Neurospora crassa NCU06923 (Methionine aminopeptidase) [Q7S3D0]

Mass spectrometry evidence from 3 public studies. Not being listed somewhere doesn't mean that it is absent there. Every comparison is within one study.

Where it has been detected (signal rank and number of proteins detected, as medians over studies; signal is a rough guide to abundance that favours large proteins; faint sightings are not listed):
cultured cells: rank 340 of 3200 (2 studies, 280 to 390)
mycelium: rank 560 of 3600 (1 study)
conidia: rank 730 of 3600 (1 study)